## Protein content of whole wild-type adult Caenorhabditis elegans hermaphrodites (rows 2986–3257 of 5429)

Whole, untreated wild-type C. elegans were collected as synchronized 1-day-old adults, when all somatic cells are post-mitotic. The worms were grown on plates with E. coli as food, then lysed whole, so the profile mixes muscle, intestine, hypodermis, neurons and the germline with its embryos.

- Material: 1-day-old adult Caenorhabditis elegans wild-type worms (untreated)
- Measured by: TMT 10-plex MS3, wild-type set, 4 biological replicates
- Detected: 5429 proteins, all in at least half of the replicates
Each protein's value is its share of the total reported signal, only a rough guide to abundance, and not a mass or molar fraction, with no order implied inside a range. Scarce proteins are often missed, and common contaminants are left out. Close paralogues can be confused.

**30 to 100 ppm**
{"gene": "acbp-5", "protein": "Acyl-Coenzyme A Binding Protein"}
{"gene": "acl-5", "protein": "ACyLtransferase-like"}
{"gene": "acs-11", "protein": "Fatty Acid CoA Synthetase family"}
{"gene": "algn-9", "protein": "Alpha-1,2-mannosyltransferase algn-9"}
{"gene": "alh-11", "protein": "ALdehyde deHydrogenase"}
{"gene": "aps-3", "protein": "AdaPtin, Small chain (Clathrin associated complex)"}
{"gene": "arrd-14", "protein": "ARRestin Domain protein"}
{"gene": "B0334.5", "protein": "Phytoene synthase"}
{"gene": "brd-1", "protein": "BRCA1-associated RING domain protein 1"}
{"gene": "brf-1", "protein": "BRF (Transcription factor) homolog"}
{"gene": "C05D2.8", "protein": "DUF3598 domain-containing protein"}
{"gene": "C06E1.9", "protein": "Uncharacterized protein C06E1.9"}
{"gene": "C10B5.3", "protein": "Uncharacterized protein"}
{"gene": "C10C5.3", "protein": "Aminoacylase"}
{"gene": "C10C5.4", "protein": "Aminoacylase"}
{"gene": "C25H3.7", "protein": "GST_C_6 domain-containing protein"}
{"gene": "C45G3.3", "protein": "BPL/LPL catalytic domain-containing protein"}
{"gene": "C49A9.2", "protein": "Telo_bind domain-containing protein"}
{"gene": "C49A9.6", "protein": "MATH (Meprin-associated Traf homology) domain containing"}
{"gene": "C50D2.9", "protein": "[acyl-carrier-protein] S-malonyltransferase"}
{"gene": "cbl-1", "protein": "Cystathionine Beta Lyase"}
{"gene": "ccm-3", "protein": "Programmed cell death protein 10 homolog"}
{"gene": "cdf-1", "protein": "Cation diffusion facilitator family protein 1"}
{"gene": "cdl-1", "protein": "Histone RNA hairpin-binding protein"}
{"gene": "cec-10", "protein": "C.Elegans Chromodomain protein"}
{"gene": "ced-2", "protein": "Cell death abnormality protein 2"}
{"gene": "ced-5", "protein": "CED-5"}
{"gene": "CELE_D1086.3", "protein": "T20D4.11-like domain-containing protein"}
{"gene": "CELE_D2045.9", "protein": "Glycosyltransferase 25 family member"}
{"gene": "CELE_E02D9.1", "protein": "Uncharacterized protein"}
{"gene": "CELE_F02C12.1", "protein": "ZZ-type domain-containing protein"}
{"gene": "CELE_F07A5.2", "protein": "Expressed conserved protein"}
{"gene": "CELE_F10B5.8", "protein": "Integrator complex subunit 11"}
{"gene": "CELE_F13C5.2", "protein": "Bromo domain-containing protein"}
{"gene": "CELE_F13D12.5", "protein": "Transmembrane protein"}
{"gene": "CELE_F17A9.5", "protein": "NADH:flavin oxidoreductase/NADH oxidase N-terminal domain-containing protein"}
{"gene": "CELE_F25B4.7", "protein": "ADP/ATP translocase"}
{"gene": "CELE_F26F4.12", "protein": "ANK_REP_REGION domain-containing protein"}
{"gene": "CELE_F26F4.2", "protein": "PDZ domain-containing protein"}
{"gene": "CELE_F35A5.8", "protein": "SH3 domain-containing GRB2-like protein B1"}
{"gene": "CELE_F35D11.5", "protein": "Cytochrome c oxidase assembly factor 3"}
{"gene": "CELE_F35H10.10", "protein": "CELF35-1"}
{"gene": "CELE_F36A2.2", "protein": "tRNA-dihydrouridine(16/17) synthase [NAD(P)(+)]"}
{"gene": "CELE_F36A2.9", "protein": "Lipase_GDSL domain-containing protein"}
{"gene": "CELE_F39C12.1", "protein": "GATOR2 complex protein MIO zinc-ribbon like domain-containing protein"}
{"gene": "CELE_F41B4.1", "protein": "ZM domain-containing protein"}
{"gene": "CELE_F41H10.4", "protein": "GRIP domain-containing protein"}
{"gene": "CELE_F43D2.6", "protein": "Uncharacterized protein"}
{"gene": "CELE_F43G9.12", "protein": "GCF C-terminal domain-containing protein"}
{"gene": "CELE_F45H10.2", "protein": "Cytochrome b-c1 complex subunit 8"}
{"gene": "CELE_F46B6.6", "protein": "Tr-type G domain-containing protein"}
{"gene": "CELE_F52E4.5", "protein": "Fucose-specific lectin"}
{"gene": "CELE_F53F4.14", "protein": "Replication stress response regulator SDE2"}
{"gene": "CELE_F55B11.2", "protein": "DUF19 domain-containing protein"}
{"gene": "CELE_F56B3.11", "protein": "Mitochondrial import inner membrane translocase subunit Tim21"}
{"gene": "CELE_F57C9.4", "protein": "C2H2-type domain-containing protein"}
{"gene": "CELE_F58F9.3", "protein": "Restriction endonuclease"}
{"gene": "CELE_F59B1.2", "protein": "Secreted protein"}
{"gene": "CELE_K01A11.2", "protein": "protein-histidine N-methyltransferase"}
{"gene": "CELE_K07C5.3", "protein": "PARP-type domain-containing protein"}
{"gene": "CELE_M18.3", "protein": "Asparagine synthetase domain-containing protein"}
{"gene": "CELE_R01H10.7", "protein": "Inositol polyphosphate-4-phosphatase"}
{"gene": "CELE_R11H6.4", "protein": "Shugoshin_C domain-containing protein"}
{"gene": "CELE_T01D3.6", "protein": "IgGFc-binding protein-like"}
{"gene": "CELE_T05H4.10", "protein": "Nucleolar pre-ribosomal-associated protein 1 C-terminal domain-containing protein"}
{"gene": "CELE_T10B5.3", "protein": "Small-subunit processome Utp12 domain-containing protein"}
{"gene": "CELE_T10F2.2", "protein": "Mitochondrial ornithine transporter 1"}
{"gene": "CELE_T13C2.6", "protein": "EGF-like domain-containing protein"}
{"gene": "CELE_T20F10.2", "protein": "Si:ch211-1a19.3"}
{"gene": "CELE_T20F5.7", "protein": "RING-type domain-containing protein"}
{"gene": "CELE_T23B3.1", "protein": "Movement protein"}
{"gene": "CELE_W02B12.1", "protein": "Lipase_GDSL domain-containing protein"}
{"gene": "CELE_Y105E8A.11", "protein": "BolA-like protein 3"}
{"gene": "CELE_Y105E8A.14", "protein": "E3 ubiquitin-protein ligase"}
{"gene": "CELE_Y113G7C.1", "protein": "Protein-tyrosine-phosphatase"}
{"gene": "CELE_Y34B4A.7", "protein": "Methyltransferase-like protein 13"}
{"gene": "CELE_Y38C1AA.14", "protein": "Cytochrome Oxidase Assembly subunits"}
{"gene": "CELE_Y43F8A.2", "protein": "Lipoprotein"}
{"gene": "CELE_Y50D4A.1", "protein": "Fanconi-associated nuclease"}
{"gene": "CELE_Y51H4A.15", "protein": "Pre-rRNA-processing protein TSR2 homolog"}
{"gene": "CELE_Y52B11A.3", "protein": "Cytochrome-b5 reductase"}
{"gene": "CELE_Y54E10A.12", "protein": "PH domain-containing protein"}
{"gene": "CELE_Y54E10BR.4", "protein": "RNA-binding protein NOB1"}
{"gene": "CELE_Y54E10BR.5", "protein": "Signal peptidase complex catalytic subunit SEC11"}
{"gene": "CELE_Y54G11A.7", "protein": "Tetratricopeptide repeat protein 38"}
{"gene": "CELE_Y55F3BR.1", "protein": "ATP-dependent RNA helicase DDX1"}
{"gene": "CELE_Y57G11C.43", "protein": "Protein KTI12 homolog"}
{"gene": "CELE_Y57G11C.9", "protein": "RRM domain-containing protein"}
{"gene": "CELE_Y62E10A.13", "protein": "Phosphoserine phosphatase"}
{"gene": "CELE_Y67H2A.7", "protein": "Peptidase M3A/M3B catalytic domain-containing protein"}
{"gene": "CELE_Y69A2AR.3", "protein": "NADH dehydrogenase [ubiquinone] flavoprotein 3, mitochondrial"}
{"gene": "CELE_Y69H2.7", "protein": "ATP-dependent DNA helicase"}
{"gene": "CELE_Y73F8A.26", "protein": "Leprecan-like alpha-helical domain-containing protein"}
{"gene": "CELE_Y75B8A.24", "protein": "1-phosphatidylinositol 4-kinase"}
{"gene": "CELE_Y79H2A.3", "protein": "C2H2-type domain-containing protein"}
{"gene": "CELE_Y87G2A.2", "protein": "Acyl-coenzyme A thioesterase 8"}
{"gene": "CELE_Y94H6A.7", "protein": "Low molecular weight phosphotyrosine protein phosphatase"}
{"gene": "CELE_ZK1127.13", "protein": "Phage tail protein"}
{"gene": "CELE_ZK550.5", "protein": "phytanoyl-CoA dioxygenase"}
{"gene": "CELE_ZK792.1", "protein": "Acid phosphatase-like protein 2"}
{"gene": "CELE_ZK856.7", "protein": "Secreted protein"}
{"gene": "ckb-4", "protein": "Choline Kinase B"}
{"gene": "ckc-1", "protein": "Choline Kinase C"}
{"gene": "clec-56", "protein": "C-type LECtin"}
{"gene": "clk-1", "protein": "NADPH-dependent 3-demethoxyubiquinone 3-hydroxylase, mitochondrial"}
{"gene": "cogc-2", "protein": "Conserved oligomeric Golgi complex subunit 2"}
{"gene": "cogc-8", "protein": "Conserved oligomeric Golgi complex subunit 8"}
{"gene": "col-12", "protein": "Cuticle collagen 12"}
{"gene": "col-181", "protein": "COLlagen"}
{"gene": "col-60", "protein": "COLlagen"}
{"gene": "col-63", "protein": "COLlagen"}
{"gene": "csq-1", "protein": "Calsequestrin"}
{"gene": "cyc-2.2", "protein": "Probable cytochrome c 2.2"}
{"gene": "cyld-1", "protein": "CYLinDromatosis (Human disease gene) homolog"}
{"gene": "cyp-29a2", "protein": "CYtochrome P450 family"}
{"gene": "cyp-35c1", "protein": "CYtochrome P450 family"}
{"gene": "daf-16", "protein": "Forkhead box protein O"}
{"gene": "daf-18", "protein": "Phosphatidylinositol 3,4,5-trisphosphate 3-phosphatase and dual-specificity protein phosphatase daf-18"}
{"gene": "dbr-1", "protein": "Lariat debranching enzyme"}
{"gene": "dcap-2", "protein": "m7GpppN-mRNA hydrolase dcap-2"}
{"gene": "dhfr-1", "protein": "Putative dihydrofolate reductase"}
{"gene": "dnj-21", "protein": "Mitochondrial import inner membrane translocase subunit TIM14"}
{"gene": "dpl-1", "protein": "Transcription factor dpl-1"}
{"gene": "dro-1", "protein": "DR1 (One) transcription factor family"}
{"gene": "dsbn-1", "protein": "Dysbindin protein homolog"}
{"gene": "duox-2", "protein": "DUal OXidase"}
{"gene": "eat-17", "protein": "Rab GTPase-activating protein eat-17"}
{"gene": "egl-8", "protein": "Phosphoinositide phospholipase C"}
{"gene": "eral-1", "protein": "GTPase Era, mitochondrial"}
{"gene": "etc-1", "protein": "E3 ubiquitin-protein ligase etc-1"}
{"gene": "exo-3", "protein": "DNA-(apurinic or apyrimidinic site) lyase"}
{"gene": "exoc-8", "protein": "EXOCyst component"}
{"gene": "exos-4.2", "protein": "EXOSome (Multiexonuclease complex) component"}
{"gene": "F44B9.8", "protein": "Probable replication factor C subunit 5"}
{"gene": "F58H1.3", "protein": "Enolase-phosphatase E1"}
{"gene": "far-5", "protein": "Fatty Acid/Retinol binding protein"}
{"gene": "far-6", "protein": "Fatty Acid/Retinol binding protein"}
{"gene": "fat-6", "protein": "Delta(9)-fatty-acid desaturase fat-6"}
{"gene": "fbn-1", "protein": "EGF-like domain-containing protein"}
{"gene": "fmo-4", "protein": "Flavin-containing monooxygenase"}
{"gene": "fre-1", "protein": "NADPH-dependent diflavin oxidoreductase 1"}
{"gene": "gcc-2", "protein": "GRIP and coiled-coil domain-containing protein 2"}
{"gene": "gln-5", "protein": "GLutamiNe synthetase (Glutamate-ammonia ligase)"}
{"gene": "glrx-5", "protein": "Glutaredoxin"}
{"gene": "gly-9", "protein": "Probable N-acetylgalactosaminyltransferase 9"}
{"gene": "gob-1", "protein": "Trehalose-phosphatase"}
{"gene": "gos-28", "protein": "Golgi SNAP receptor complex member 1"}
{"gene": "grsp-4", "protein": "Glycine Rich Secreted Protein"}
{"gene": "hat-1", "protein": "Histone AcetylTransferase"}
{"gene": "hcp-4", "protein": "CENP-C-like protein HCP-4"}
{"gene": "hcp-6", "protein": "Condensin-2 complex subunit hcp-6"}
{"gene": "hmgs-1", "protein": "Hydroxymethylglutaryl-CoA synthase"}
{"gene": "hpl-2", "protein": "Chromobox protein homolog hpl-2"}
{"gene": "hsb-1", "protein": "Heat Shock factor Binding protein"}
{"gene": "hum-8", "protein": "Heavy chain, Unconventional Myosin"}
{"gene": "hut-1", "protein": "Yeast Homolog UDP-Gal Transporter"}
{"gene": "inx-16", "protein": "Innexin-16"}
{"gene": "ipla-7", "protein": "Intracelllar PhosphoLipase A family"}
{"gene": "jac-1", "protein": "Juxtamembrane domain-Associated Catenin"}
{"gene": "jmjd-5", "protein": "JuMonJi (Transcription factor) Domain protein"}
{"gene": "K02F3.12", "protein": "Putative ATP-dependent DNA helicase Q1"}
{"gene": "K07C11.7", "protein": "UPF0046 protein K07C11.7"}
{"gene": "kdin-1", "protein": "KiDINs220 (Vertebrate scaffold protein) homolog"}
{"gene": "knl-3", "protein": "Kinetochore NuLl"}
{"gene": "let-504", "protein": "NF-kappa-B-activating protein C-terminal domain-containing protein"}
{"gene": "lias-1", "protein": "Lipoyl synthase, mitochondrial"}
{"gene": "lim-8", "protein": "LIM domain family"}
{"gene": "lin-36", "protein": "Protein lin-36"}
{"gene": "lin-66", "protein": "GATA-type domain-containing protein"}
{"gene": "lnp-1", "protein": "Endoplasmic reticulum junction formation protein lunapark-1"}
{"gene": "lntl-1", "protein": "LIN-24 (Twenty-four) Like"}
{"gene": "lonp-2", "protein": "Lon protease homolog 2, peroxisomal"}
{"gene": "lron-2", "protein": "ELRR (Extracellular Leucine-Rich Repeat) ONly"}
{"gene": "lron-3", "protein": "ELRR (Extracellular Leucine-Rich Repeat) ONly"}
{"gene": "lrp-2", "protein": "Low-density lipoprotein RecePtor related"}
{"gene": "mak-2", "protein": "MAP kinase-activated protein kinase mak-2"}
{"gene": "mans-3", "protein": "alpha-1,2-Mannosidase"}
{"gene": "mboa-6", "protein": "Lysophospholipid acyltransferase 5"}
{"gene": "mcd-1", "protein": "Modifier of cell death"}
{"gene": "mec-5", "protein": "MEC-5"}
{"gene": "mlst-8", "protein": "Mtor (MTOR) associated protein, LST8 homolog"}
{"gene": "mlt-7", "protein": "Peroxidase mlt-7"}
{"gene": "mog-1", "protein": "Probable pre-mRNA-splicing factor ATP-dependent RNA helicase mog-1"}
{"gene": "mppb-1", "protein": "Mitochondrial-processing peptidase subunit beta"}
{"gene": "mrp-3", "protein": "Uncharacterized protein"}
{"gene": "mrpl-10", "protein": "Mitochondrial Ribosomal Protein, Large"}
{"gene": "mrps-10", "protein": "Small ribosomal subunit protein uS10m"}
{"gene": "mrps-28", "protein": "Mitochondrial Ribosomal Protein, Small"}
{"gene": "mvk-1", "protein": "MeValonate Kinase"}
{"gene": "nep-2", "protein": "Neprilysin-2"}
{"gene": "noca-1", "protein": "Non-centrosomal microtubule array protein 1"}
{"gene": "nol-9", "protein": "Polynucleotide 5'-hydroxyl-kinase nol-9"}
{"gene": "nos-3", "protein": "NanOS related"}
{"gene": "odr-4", "protein": "Odorant response abnormal protein 4"}
{"gene": "par-2", "protein": "Uncharacterized protein"}
{"gene": "patr-1", "protein": "Protein PAT1 homolog 1"}
{"gene": "pbo-1", "protein": "EF-hand domain-containing protein"}
{"gene": "pcp-2", "protein": "Prolyl Carboxy Peptidase like"}
{"gene": "pcp-5", "protein": "Prolyl carboxy peptidase like protein 5"}
{"gene": "pdp-1", "protein": "Pyruvate Dehydrogenase Phosphatase homolog"}
{"gene": "pfkb-1.2", "protein": "6-phosphofructo-2-kinase/fructose-2,6-bisphosphatase"}
{"gene": "pgal-1", "protein": "Probable peptidyl-alpha-hydroxyglycine alpha-amidating lyase pgal-1"}
{"gene": "pinn-4", "protein": "Peptidyl-prolyl cis-trans isomerase"}
{"gene": "pitr-1", "protein": "Phosphate transporter"}
{"gene": "plrg-1", "protein": "PLeiotropic ReGulator (Vertebrate) homolog"}
{"gene": "pmr-1", "protein": "Calcium-transporting ATPase"}
{"gene": "pnc-1", "protein": "Pyrazinamidase and NiCotinamidase"}
{"gene": "prp-40", "protein": "WW domain-containing protein ZK1098.1"}
{"gene": "pssy-1", "protein": "PhosphatidylSerine SYnthase"}
{"gene": "ptr-23", "protein": "PaTched Related family"}
{"gene": "puf-11", "protein": "PUF (Pumilio/FBF) domain-containing"}
{"gene": "puf-3", "protein": "PUF (Pumilio/FBF) domain-containing"}
{"gene": "pycr-4", "protein": "Putative pyrroline-5-carboxylate reductase 4"}
{"gene": "R05D3.6", "protein": "Putative ATP synthase subunit epsilon, mitochondrial"}
{"gene": "rab-33", "protein": "Ras-related protein Rab-33"}
{"gene": "rab-39", "protein": "Ras-related protein rab-39"}
{"gene": "rad-51", "protein": "DNA repair protein RAD51 homolog"}
{"gene": "ric-8", "protein": "Chaperone ric-8"}
{"gene": "rig-3", "protein": "Neuronal immunoglobulin domain-containing protein rig-3"}
{"gene": "rnh-1.0", "protein": "ribonuclease H"}
{"gene": "rnp-6", "protein": "Poly(U)-binding-splicing factor rnp-6"}
{"gene": "rrf-1", "protein": "RNA-dependent RNA polymerase Family"}
{"gene": "rsbp-1", "protein": "R-Seven Binding Protein (R7BP) homolog"}
{"gene": "rsd-6", "protein": "Tudor domain-containing protein"}
{"gene": "rsp-6", "protein": "Probable splicing factor, arginine/serine-rich 6"}
{"gene": "sago-2", "protein": "Piwi-like protein"}
{"gene": "sars-2", "protein": "Seryl Amino-acyl tRNA Synthetase"}
{"gene": "sel-5", "protein": "Serine/threonine-protein kinase sel-5"}
{"gene": "sfa-1", "protein": "SF1 protein"}
{"gene": "shc-1", "protein": "SHC-transforming protein homolog 1"}
{"gene": "snr-2", "protein": "Probable small nuclear ribonucleoprotein-associated protein B"}
{"gene": "sorb-1", "protein": "Sorbin and SH3 domain-containing protein 1 homolog"}
{"gene": "spot-1", "protein": "Putative methyltransferase spot-1"}
{"gene": "spp-10", "protein": "SaPosin-like Protein family"}
{"gene": "spp-14", "protein": "SaPosin-like Protein family"}
{"gene": "suox-1", "protein": "SUlfite OXidase"}
{"gene": "sut-2", "protein": "Zinc finger CCCH domain-containing protein 14"}
{"gene": "swsn-3", "protein": "SWI/SNF nucleosome remodeling complex component"}
{"gene": "syx-5", "protein": "Putative syntaxin-5"}
{"gene": "taf-4", "protein": "Transcription initiation factor TFIID subunit 4"}
{"gene": "tag-267", "protein": "Major sperm protein"}
{"gene": "tag-296", "protein": "Uncharacterized protein"}
{"gene": "tag-297", "protein": "ShKT domain-containing protein"}
{"gene": "tba-2", "protein": "Tubulin alpha-2 chain"}
{"gene": "tbcd-1", "protein": "Tubulin-specific chaperone D"}
{"gene": "teg-1", "protein": "Tumorous Enhancer of Glp-1(Gf)"}
{"gene": "tes-1", "protein": "TEStin (Human testis-derived transcript) homolog"}
{"gene": "tgn-38", "protein": "Trans-Golgi Network protein homolog"}
{"gene": "trpp-3", "protein": "Trafficking protein particle complex subunit 3 homolog"}
{"gene": "ttr-17", "protein": "TransThyretin-Related family domain"}
{"gene": "ttr-26", "protein": "TransThyretin-Related family domain"}
{"gene": "ttr-3", "protein": "Transthyretin-like protein 3"}
{"gene": "ttr-35", "protein": "TransThyretin-Related family domain"}
{"gene": "txbp-3", "protein": "Tax1-binding protein 3 homolog"}
{"gene": "ubc-12", "protein": "NEDD8-conjugating enzyme ubc-12"}
{"gene": "ubc-18", "protein": "Ubiquitin-conjugating enzyme E2 ubc-18"}
{"gene": "ugt-58", "protein": "Putative UDP-glucuronosyltransferase ugt-58"}
{"gene": "ulp-1", "protein": "Sentrin-specific protease"}
{"gene": "unc-64", "protein": "Syntaxin-1A homolog"}
{"gene": "unc-82", "protein": "Protein kinase domain-containing protein"}
{"gene": "unc-97", "protein": "LIM domain-containing protein unc-97"}
{"gene": "usip-1", "protein": "U6 snRNA-specific terminal uridylyltransferase"}
{"gene": "vha-7", "protein": "V-type proton ATPase 116 kDa subunit a 4"}
{"gene": "wip-1", "protein": "Wiskott-Aldrich syndrome protein (WASP)-Interacting Protein and gene assignment"}
{"gene": "wnk-1", "protein": "Serine/threonine-protein kinase WNK"}
{"gene": "Y47D3A.21", "protein": "Density-regulated protein homolog"}
{"gene": "Y48A5A.1", "protein": "Protein SHQ1 homolog"}
{"gene": "ZC434.4", "protein": "Ribosomal RNA-processing protein 7 homolog"}
{"gene": "zig-1", "protein": "Zwei Ig domain protein zig-1"}
{"gene": "zig-11", "protein": "2 (Zwei) IG domain protein"}
{"gene": "zig-9", "protein": "2 (Zwei) IG domain protein"}
{"gene": "ZK1236.1", "protein": "Translation factor GUF1 homolog, mitochondrial"}